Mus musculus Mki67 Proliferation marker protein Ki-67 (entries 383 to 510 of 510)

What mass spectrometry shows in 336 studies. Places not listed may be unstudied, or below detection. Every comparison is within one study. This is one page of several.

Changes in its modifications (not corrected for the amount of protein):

- S1841 phosphorylation (E9PVX6): ruxolitinib and EPO vs EPO alone, wild-type JAK2 [mouse Ba/F3 pro-B cells expressing JAK2]: 12× lower (n=4)
- S1895 and/or T1896 phosphorylation (E9PVX6): EPO vs untreated, wild-type JAK2 [mouse Ba/F3 pro-B cells expressing JAK2]: 1.7× lower (n=4)
- S1895 and/or T1896 phosphorylation (E9PVX6): MEK inhibitor vs DMSO [mouse Ba/F3 pro-B cells expressing JAK2 V617F]: 2.1× higher (n=4)
- S1955 phosphorylation (E9PVX6): JAK2 V617F vs wild-type JAK2, both untreated [mouse Ba/F3 pro-B cells expressing JAK2]: 2.3× higher (n=4)
- S1955 phosphorylation (E9PVX6): Ybx1 shRNA knockdown vs non-targeting shRNA [mouse Ba/F3 pro-B cells expressing JAK2 V617F]: 6.8× higher (n=4)
- S2017 phosphorylation (E9PVX6): day 3 vs day 1 after plating, wild-type Erk1 [mouse NIH3T3 cell clones stably expressing human Erk1]: 6.2× lower (n=3)
- S2017 phosphorylation (E9PVX6): day 3 vs day 1 after plating, Erk1 R84H [mouse NIH3T3 cell clones stably expressing human Erk1]: 5.2× lower (n=3)
- S2017 phosphorylation (E9PVX6): Fgfr2 lacking exon 18 overexpression vs GFP [mouse NMuMG mammary epithelial cells stably expressing the indicated construct]: 2.1× lower (n=4)
- S2052 phosphorylation (E9PVX6): Ybx1 shRNA knockdown vs non-targeting shRNA [mouse Ba/F3 pro-B cells expressing JAK2 V617F]: 4× higher (n=4)
- S2103 phosphorylation (E9PVX6): EPO vs untreated, wild-type JAK2 [mouse Ba/F3 pro-B cells expressing JAK2]: 3× higher (n=4)
- S2103 phosphorylation (E9PVX6): ruxolitinib and EPO vs EPO alone, wild-type JAK2 [mouse Ba/F3 pro-B cells expressing JAK2]: 2.3× lower (n=4)
- S2103 phosphorylation (E9PVX6): HBSS starvation (1 h) vs fed DMEM, in ULK1-re-expressing cells [ULK1/ULK2 double knockout mouse embryonic fibroblasts]: 1.8× lower (n=5)
- S217 phosphorylation (E9PVX6): JAK2 V617F vs wild-type JAK2, both untreated [mouse Ba/F3 pro-B cells expressing JAK2]: quantified only in WT untreated (n=4)
- S2255 phosphorylation (E9PVX6): JAK2 V617F vs wild-type JAK2, both untreated [mouse Ba/F3 pro-B cells expressing JAK2]: 6.4× higher (n=4)
- S2255 phosphorylation (E9PVX6): EPO vs untreated, wild-type JAK2 [mouse Ba/F3 pro-B cells expressing JAK2]: quantified only in WT untreated (n=4)
- S2255 phosphorylation (E9PVX6): ruxolitinib and EPO vs EPO alone, wild-type JAK2 [mouse Ba/F3 pro-B cells expressing JAK2]: quantified only in WT RUX+EPO (n=4)
- S2257 phosphorylation (E9PVX6): JAK2 V617F vs wild-type JAK2, both untreated [mouse Ba/F3 pro-B cells expressing JAK2]: 1.9× higher (n=4)
- S2257 phosphorylation (E9PVX6): ruxolitinib and EPO vs EPO alone, wild-type JAK2 [mouse Ba/F3 pro-B cells expressing JAK2]: quantified only in WT RUX+EPO (n=4)
- S226 phosphorylation (E9PVX6): JAK2 V617F vs wild-type JAK2, both untreated [mouse Ba/F3 pro-B cells expressing JAK2]: 2.1× higher (n=4)
- S2390 phosphorylation (E9PVX6): HBSS starvation (1 h) vs fed DMEM, in ULK1-re-expressing cells [ULK1/ULK2 double knockout mouse embryonic fibroblasts]: 1.7× higher (n=5)
- S2392 phosphorylation (E9PVX6): Ybx1 shRNA knockdown vs non-targeting shRNA [mouse Ba/F3 pro-B cells expressing JAK2 V617F]: 1.7× higher (n=4)
- S2392 phosphorylation (E9PVX6): day 3 vs day 1 after plating, wild-type Erk1 [mouse NIH3T3 cell clones stably expressing human Erk1]: 1.9× lower (n=3)
- S2425 phosphorylation (E9PVX6): HBSS starvation (1 h) vs fed DMEM, in ULK1-re-expressing cells [ULK1/ULK2 double knockout mouse embryonic fibroblasts]: 1.5× higher (n=5)
- S2425 phosphorylation (E9PVX6): etoposide (0.5 µM, 4 h) vs untreated [mouse embryonic stem cells grown in SILAC medium]: 2.9× lower (n=2)
- S2425 phosphorylation (E9PVX6): day 3 vs day 1 after plating, wild-type Erk1 [mouse NIH3T3 cell clones stably expressing human Erk1]: 2.3× lower (n=3)
- S2545 phosphorylation (E9PVX6): EPO vs untreated, wild-type JAK2 [mouse Ba/F3 pro-B cells expressing JAK2]: 1.6× lower (n=4)
- S2545 phosphorylation (E9PVX6): quizartinib (1.5 h) vs untreated [mouse Ba/F3 cells expressing FLT3-ITD with the insertion in the juxtamembrane domain]: 2× higher (n=4)
- S2545 phosphorylation (E9PVX6): 72 h of epiblast-like cell induction vs untreated [mouse embryonic stem cells (E14TG2a) differentiated towards epiblast-like cells]: 2.3× higher (n=4)
- S2545 phosphorylation (E9PVX6): etoposide (0.5 µM, 4 h) vs untreated [mouse embryonic stem cells grown in SILAC medium]: 5.4× lower (n=2)
- S2545 phosphorylation (E9PVX6): day 3 vs day 1 after plating, wild-type Erk1 [mouse NIH3T3 cell clones stably expressing human Erk1]: 4× lower (n=3)
- S2649 phosphorylation (E9PVX6): JAK2 V617F vs wild-type JAK2, both untreated [mouse Ba/F3 pro-B cells expressing JAK2]: 3.8× lower (n=4)
- S2649 phosphorylation (E9PVX6): EPO vs untreated, wild-type JAK2 [mouse Ba/F3 pro-B cells expressing JAK2]: 3× lower (n=4)
- S2757 phosphorylation (E9PVX6): quizartinib (24 h) vs untreated [mouse Ba/F3 cells expressing FLT3-ITD with the insertion in the juxtamembrane domain]: 1.8× higher (n=4)
- S276 phosphorylation (E9PVX6): EPO vs untreated, wild-type JAK2 [mouse Ba/F3 pro-B cells expressing JAK2]: 1.9× higher (n=4)
- S276 phosphorylation (E9PVX6): ruxolitinib and EPO vs EPO alone, wild-type JAK2 [mouse Ba/F3 pro-B cells expressing JAK2]: 8.4× lower (n=4)
- S276 phosphorylation (E9PVX6): 72 h of epiblast-like cell induction vs untreated [mouse embryonic stem cells (E14TG2a) differentiated towards epiblast-like cells]: 2.9× higher (n=4)
- S277 phosphorylation (E9PVX6): ruxolitinib and EPO vs EPO alone, wild-type JAK2 [mouse Ba/F3 pro-B cells expressing JAK2]: 4× lower (n=4)
- S2780 phosphorylation (E9PVX6): JAK2 V617F vs wild-type JAK2, both untreated [mouse Ba/F3 pro-B cells expressing JAK2]: 1.6× higher (n=4)
- S2780 phosphorylation (E9PVX6): ruxolitinib and EPO vs EPO alone, wild-type JAK2 [mouse Ba/F3 pro-B cells expressing JAK2]: 2.3× higher (n=4)
- S287 phosphorylation (UID23433): 1 Gy X-rays vs unirradiated, 5 min after irradiation [mouse IB10 embryonic stem cells]: 1.6× lower (n=6)
- S2934 phosphorylation (E9PVX6): JAK2 V617F vs wild-type JAK2, both untreated [mouse Ba/F3 pro-B cells expressing JAK2]: 1.8× higher (n=4)
- S2934 phosphorylation (E9PVX6): EPO vs untreated, wild-type JAK2 [mouse Ba/F3 pro-B cells expressing JAK2]: 3.7× higher (n=4)
- S2934 phosphorylation (E9PVX6): ruxolitinib and EPO vs EPO alone, wild-type JAK2 [mouse Ba/F3 pro-B cells expressing JAK2]: 2.6× lower (n=4)
- S2934 phosphorylation (E9PVX6): HBSS starvation (1 h) vs fed DMEM, in ULK1-re-expressing cells [ULK1/ULK2 double knockout mouse embryonic fibroblasts]: 1.8× lower (n=5)
- S2934 phosphorylation (E9PVX6): etoposide (0.5 µM, 4 h) vs untreated [mouse embryonic stem cells grown in SILAC medium]: 7.3× lower (n=2)
- S2934 phosphorylation (UID23515): 0.1 Gy X-rays vs unirradiated, 24 h after irradiation [mouse IB10 embryonic stem cells]: 1.6× lower (n=6)
- S2934 phosphorylation (E9PVX6): day 3 vs day 1 after plating, wild-type Erk1 [mouse NIH3T3 cell clones stably expressing human Erk1]: 5.4× lower (n=3)
- S2934 phosphorylation (E9PVX6): day 3 vs day 1 after plating, Erk1 R84H [mouse NIH3T3 cell clones stably expressing human Erk1]: 4.7× lower (n=3)
- S2980 phosphorylation (E9PVX6): Fgfr2 lacking exon 18 overexpression vs GFP [mouse NMuMG mammary epithelial cells stably expressing the indicated construct]: 2.1× lower (n=4)
- S2980 phosphorylation (E9PVX6): Fgfr2 lacking exon 18 fused to Bicc1 vs full-length Fgfr2 fused to Bicc1 [mouse NMuMG mammary epithelial cells stably expressing the indicated construct]: 2.3× lower (n=3)
- S3061 phosphorylation (E9PVX6): 72 h of epiblast-like cell induction vs untreated [mouse embryonic stem cells (E14TG2a) differentiated towards epiblast-like cells]: quantified only in 72 h (n=4)
- S3061 phosphorylation (E9PVX6): BVD-523 vs no inhibitor, Erk1 R84S, day 3 [mouse NIH3T3 cell clones stably expressing human Erk1]: 6.4× higher (n=3)
- S321 phosphorylation (E9PVX6): EPO vs untreated, wild-type JAK2 [mouse Ba/F3 pro-B cells expressing JAK2]: 14× higher (n=4)
- S321 phosphorylation (E9PVX6): ruxolitinib and EPO vs EPO alone, wild-type JAK2 [mouse Ba/F3 pro-B cells expressing JAK2]: 9.5× lower (n=4)
- S337 phosphorylation (E9PVX6): JAK2 V617F vs wild-type JAK2, both untreated [mouse Ba/F3 pro-B cells expressing JAK2]: 1.8× higher (n=4)
- S337 phosphorylation (E9PVX6): ruxolitinib and EPO vs EPO alone, wild-type JAK2 [mouse Ba/F3 pro-B cells expressing JAK2]: 3.8× lower (n=4)
- S337 phosphorylation (E9PVX6): 4OHT induction of cRAF-ErT2 (2 h) vs non-induced, both with DMSO [Erk1-knockout, Erk2-null mouse embryonic stem cells expressing analogue-sensitive Erk2 Q103A and inducible cRAF-ErT2]: 2.3× higher (n=3)
- S337 phosphorylation (E9PVX6): 450 mOsm/l medium vs 350 mOsm/l control, both at 37 °C [quiescent primary lung fibroblasts from mice, grown to confluence in culture]: 2.3× lower (n=2)
- S337 phosphorylation (E9PVX6): 32 °C vs 37 °C, both in 350 mOsm/l medium [quiescent primary lung fibroblasts from mice, grown to confluence in culture]: 1.8× lower (n=2)
- S337 phosphorylation (E9PVX6): full-length Fgfr2 overexpression vs GFP [mouse NMuMG mammary epithelial cells stably expressing the indicated construct]: 1.7× lower (n=4)
- S337 phosphorylation (E9PVX6): Fgfr2 lacking exon 18 overexpression vs GFP [mouse NMuMG mammary epithelial cells stably expressing the indicated construct]: 1.9× lower (n=4)
- S337 phosphorylation (E9PVX6): Fgfr2 lacking exon 18 fused to Bicc1 vs full-length Fgfr2 fused to Bicc1 [mouse NMuMG mammary epithelial cells stably expressing the indicated construct]: 1.5× lower (n=3)
- S373 phosphorylation (E9PVX6): JAK2 V617F vs wild-type JAK2, both untreated [mouse Ba/F3 pro-B cells expressing JAK2]: 2× lower (n=4)
- S373 phosphorylation (E9PVX6): ruxolitinib and EPO vs EPO alone, wild-type JAK2 [mouse Ba/F3 pro-B cells expressing JAK2]: 2.5× lower (n=4)
- S373 phosphorylation (E9PVX6): 72 h of epiblast-like cell induction vs untreated [mouse embryonic stem cells (E14TG2a) differentiated towards epiblast-like cells]: 3.3× higher (n=4)
- S373 phosphorylation (E9PVX6): etoposide (0.5 µM, 4 h) vs untreated [mouse embryonic stem cells grown in SILAC medium]: 3.1× lower (n=2)
- S373 phosphorylation (E9PVX6): day 3 vs day 1 after plating, Erk1 R84S [mouse NIH3T3 cell clones stably expressing human Erk1]: 2.8× lower (n=3)
- S404 phosphorylation (E9PVX6): ruxolitinib and EPO vs EPO alone, wild-type JAK2 [mouse Ba/F3 pro-B cells expressing JAK2]: 5.7× lower (n=4)
- S404 phosphorylation (E9PVX6): 4OHT induction of cRAF-ErT2 (2 h) vs non-induced, both with DMSO [Erk1-knockout, Erk2-null mouse embryonic stem cells expressing analogue-sensitive Erk2 Q103A and inducible cRAF-ErT2]: 1.5× higher (n=3)
- S452 phosphorylation (E9PVX6): JAK2 V617F vs wild-type JAK2, both untreated [mouse Ba/F3 pro-B cells expressing JAK2]: 1.5× higher (n=4)
- S452 phosphorylation (E9PVX6): ruxolitinib and EPO vs EPO alone, wild-type JAK2 [mouse Ba/F3 pro-B cells expressing JAK2]: 1.9× lower (n=4)
- S498 phosphorylation (E9PVX6): JAK2 V617F vs wild-type JAK2, both untreated [mouse Ba/F3 pro-B cells expressing JAK2]: 1.8× higher (n=4)
- S498 phosphorylation (E9PVX6): EPO vs untreated, wild-type JAK2 [mouse Ba/F3 pro-B cells expressing JAK2]: 1.9× higher (n=4)
- S498 phosphorylation (E9PVX6): ruxolitinib and EPO vs EPO alone, wild-type JAK2 [mouse Ba/F3 pro-B cells expressing JAK2]: 2.7× lower (n=4)
- S498 phosphorylation (E9PVX6): Ybx1 shRNA knockdown vs non-targeting shRNA [mouse Ba/F3 pro-B cells expressing JAK2 V617F]: 1.7× higher (n=4)
- S503 phosphorylation (E9PVX6): JAK2 V617F vs wild-type JAK2, both untreated [mouse Ba/F3 pro-B cells expressing JAK2]: 1.6× higher (n=4)
- S503 phosphorylation (E9PVX6): day 3 vs day 1 after plating, wild-type Erk1 [mouse NIH3T3 cell clones stably expressing human Erk1]: 3.4× lower (n=3)
- S517 phosphorylation (E9PVX6): quizartinib (24 h) vs untreated [mouse Ba/F3 cells expressing FLT3-ITD with the insertion in the juxtamembrane domain]: 1.8× lower (n=4)
- S517 phosphorylation (E9PVX6): 450 mOsm/l medium vs 350 mOsm/l control, both at 37 °C [quiescent primary lung fibroblasts from mice, grown to confluence in culture]: 1.8× lower (n=2)
- S523 phosphorylation (E9PVX6): JAK2 V617F vs wild-type JAK2, both untreated [mouse Ba/F3 pro-B cells expressing JAK2]: 1.7× higher (n=4)
- S523 phosphorylation (E9PVX6): HBSS starvation (1 h) vs fed DMEM, in ULK1-re-expressing cells [ULK1/ULK2 double knockout mouse embryonic fibroblasts]: 1.9× higher (n=5)
- S561 phosphorylation (E9PVX6): EPO vs untreated, wild-type JAK2 [mouse Ba/F3 pro-B cells expressing JAK2]: 2× higher (n=4)
- S561 phosphorylation (E9PVX6): ruxolitinib and EPO vs EPO alone, wild-type JAK2 [mouse Ba/F3 pro-B cells expressing JAK2]: 6.7× lower (n=4)
- S561 phosphorylation (E9PVX6): Ybx1 shRNA knockdown vs non-targeting shRNA [mouse Ba/F3 pro-B cells expressing JAK2 V617F]: 2.3× higher (n=4)
- S588 phosphorylation (E9PVX6): EPO vs untreated, wild-type JAK2 [mouse Ba/F3 pro-B cells expressing JAK2]: 2.6× higher (n=4)
- S588 phosphorylation (E9PVX6): ruxolitinib and EPO vs EPO alone, wild-type JAK2 [mouse Ba/F3 pro-B cells expressing JAK2]: 6.9× lower (n=4)
- S588 phosphorylation (E9PVX6): day 3 vs day 1 after plating, Erk1 R84S [mouse NIH3T3 cell clones stably expressing human Erk1]: 3.3× lower (n=3)
- S591 phosphorylation (E9PVX6): JAK2 V617F vs wild-type JAK2, both untreated [mouse Ba/F3 pro-B cells expressing JAK2]: quantified only in V617F untreated (n=4)
- S765 phosphorylation (E9PVX6): JAK2 V617F vs wild-type JAK2, both untreated [mouse Ba/F3 pro-B cells expressing JAK2]: quantified only in WT untreated (n=4)
- S765 phosphorylation (E9PVX6): EPO vs untreated, wild-type JAK2 [mouse Ba/F3 pro-B cells expressing JAK2]: 2× higher (n=4)
- S765 phosphorylation (E9PVX6): ruxolitinib and EPO vs EPO alone, wild-type JAK2 [mouse Ba/F3 pro-B cells expressing JAK2]: 2.8× lower (n=4)
- S767 phosphorylation (E9PVX6): JAK2 V617F vs wild-type JAK2, both untreated [mouse Ba/F3 pro-B cells expressing JAK2]: 2.2× lower (n=4)
- S767 phosphorylation (E9PVX6): day 3 vs day 1 after plating, wild-type Erk1 [mouse NIH3T3 cell clones stably expressing human Erk1]: 2.3× lower (n=3)
- S767 phosphorylation (E9PVX6): day 3 vs day 1 after plating, Erk1 R84H [mouse NIH3T3 cell clones stably expressing human Erk1]: 4.2× lower (n=3)
- T1175 phosphorylation (E9PVX6): JAK2 V617F vs wild-type JAK2, both untreated [mouse Ba/F3 pro-B cells expressing JAK2]: 1.6× higher (n=4)
- T1175 phosphorylation (E9PVX6): Ybx1 shRNA knockdown vs non-targeting shRNA [mouse Ba/F3 pro-B cells expressing JAK2 V617F]: 1.7× higher (n=4)
- T1175 phosphorylation (E9PVX6): day 3 vs day 1 after plating, wild-type Erk1 [mouse NIH3T3 cell clones stably expressing human Erk1]: 5.3× lower (n=3)
- T1175 phosphorylation (E9PVX6): day 3 vs day 1 after plating, Erk1 R84H [mouse NIH3T3 cell clones stably expressing human Erk1]: 5.4× lower (n=3)
- T1175 phosphorylation (E9PVX6): day 3 vs day 1 after plating, Erk1 R84S [mouse NIH3T3 cell clones stably expressing human Erk1]: 2.9× lower (n=3)
- T1243 phosphorylation (E9PVX6): JAK2 V617F vs wild-type JAK2, both untreated [mouse Ba/F3 pro-B cells expressing JAK2]: 2.2× higher (n=4)
- T1243 phosphorylation (E9PVX6): 72 h of epiblast-like cell induction vs untreated [mouse embryonic stem cells (E14TG2a) differentiated towards epiblast-like cells]: 3× higher (n=4)
- T1335 phosphorylation (E9PVX6): Ybx1 shRNA knockdown vs non-targeting shRNA [mouse Ba/F3 pro-B cells expressing JAK2 V617F]: 2.4× higher (n=4)
- T1363 phosphorylation (E9PVX6): 72 h of epiblast-like cell induction vs untreated [mouse embryonic stem cells (E14TG2a) differentiated towards epiblast-like cells]: 3.1× higher (n=4)
- T1363 phosphorylation (E9PVX6): 4OHT induction of cRAF-ErT2 (2 h) vs non-induced, both with DMSO [Erk1-knockout, Erk2-null mouse embryonic stem cells expressing analogue-sensitive Erk2 Q103A and inducible cRAF-ErT2]: 1.3× higher (n=3)
- T1363 and/or S1366 phosphorylation (E9PVX6): Ybx1 shRNA knockdown vs non-targeting shRNA [mouse Ba/F3 pro-B cells expressing JAK2 V617F]: 1.7× higher (n=4)
- T1416 phosphorylation (E9PVX6): 72 h of epiblast-like cell induction vs untreated [mouse embryonic stem cells (E14TG2a) differentiated towards epiblast-like cells]: 3.4× higher (n=4)
- T1428 phosphorylation (E9PVX6): 4OHT induction of cRAF-ErT2 (2 h) vs non-induced, both with DMSO [Erk1-knockout, Erk2-null mouse embryonic stem cells expressing analogue-sensitive Erk2 Q103A and inducible cRAF-ErT2]: 2× higher (n=3)
- T1664 phosphorylation (E9PVX6): 4OHT induction of cRAF-ErT2 (2 h) vs non-induced, both with DMSO [Erk1-knockout, Erk2-null mouse embryonic stem cells expressing analogue-sensitive Erk2 Q103A and inducible cRAF-ErT2]: 5.2× higher (n=3)
- T1766 phosphorylation (E9PVX6): Ybx1 shRNA knockdown vs non-targeting shRNA [mouse Ba/F3 pro-B cells expressing JAK2 V617F]: 2.3× higher (n=4)
- T1952 and/or S1955 phosphorylation (E9PVX6): quizartinib (24 h) vs untreated [mouse Ba/F3 cells expressing FLT3-ITD with the insertion in the juxtamembrane domain]: 1.6× lower (n=4)
- T2045 phosphorylation (E9PVX6): Ybx1 shRNA knockdown vs non-targeting shRNA [mouse Ba/F3 pro-B cells expressing JAK2 V617F]: 3.1× higher (n=4)
- T2106 phosphorylation (E9PVX6): HBSS starvation (1 h) vs fed DMEM, in ULK1-re-expressing cells [ULK1/ULK2 double knockout mouse embryonic fibroblasts]: 1.7× lower (n=5)
- T2106 phosphorylation (E9PVX6): 4OHT induction of cRAF-ErT2 (2 h) vs non-induced, both with DMSO [Erk1-knockout, Erk2-null mouse embryonic stem cells expressing analogue-sensitive Erk2 Q103A and inducible cRAF-ErT2]: 1.6× higher (n=3)
- T2122 phosphorylation (E9PVX6): JAK2 V617F vs wild-type JAK2, both untreated [mouse Ba/F3 pro-B cells expressing JAK2]: quantified only in V617F untreated (n=4)
- T2283 phosphorylation (E9PVX6): Ybx1 shRNA knockdown vs non-targeting shRNA [mouse Ba/F3 pro-B cells expressing JAK2 V617F]: 1.5× higher (n=4)
- T3021 phosphorylation (E9PVX6): JAK2 V617F vs wild-type JAK2, both untreated [mouse Ba/F3 pro-B cells expressing JAK2]: 2.2× higher (n=4)
- T3021 phosphorylation (E9PVX6): Ybx1 shRNA knockdown vs non-targeting shRNA [mouse Ba/F3 pro-B cells expressing JAK2 V617F]: 1.8× higher (n=4)
- T3021 phosphorylation (E9PVX6): quizartinib (24 h) vs untreated [mouse Ba/F3 cells expressing FLT3-ITD with the insertion in the juxtamembrane domain]: 1.9× lower (n=4)
- T3021 phosphorylation (E9PVX6): day 3 vs day 1 after plating, wild-type Erk1 [mouse NIH3T3 cell clones stably expressing human Erk1]: 4.6× lower (n=3)
- T3021 phosphorylation (E9PVX6): day 3 vs day 1 after plating, Erk1 R84H [mouse NIH3T3 cell clones stably expressing human Erk1]: 2.6× lower (n=3)
- T377 phosphorylation (E9PVX6): ruxolitinib and EPO vs EPO alone, wild-type JAK2 [mouse Ba/F3 pro-B cells expressing JAK2]: quantified only in WT EPO (n=4)
- T377 phosphorylation (E9PVX6): 72 h of epiblast-like cell induction vs untreated [mouse embryonic stem cells (E14TG2a) differentiated towards epiblast-like cells]: 2.7× higher (n=4)
- T377 phosphorylation (E9PVX6): day 3 vs day 1 after plating, wild-type Erk1 [mouse NIH3T3 cell clones stably expressing human Erk1]: 6.3× lower (n=3)
- T416 phosphorylation (E9PVX6): Fgfr2 lacking exon 18 overexpression vs GFP [mouse NMuMG mammary epithelial cells stably expressing the indicated construct]: 2× lower (n=4)
- T527 phosphorylation (E9PVX6): JAK2 V617F vs wild-type JAK2, both untreated [mouse Ba/F3 pro-B cells expressing JAK2]: 1.7× higher (n=4)
- T527 phosphorylation (E9PVX6): HBSS starvation (1 h) vs fed DMEM, in ULK1-re-expressing cells [ULK1/ULK2 double knockout mouse embryonic fibroblasts]: 2.2× lower (n=5)
- T527 phosphorylation (E9PVX6): day 3 vs day 1 after plating, wild-type Erk1 [mouse NIH3T3 cell clones stably expressing human Erk1]: 4.4× lower (n=3)
- T634 phosphorylation (E9PVX6): high KCl (56 mM, 5 min) vs low KCl (5.6 mM, 5 min) [cultured hippocampal neurons from mouse embryos (DIV21)]: 1.9× higher (n=4)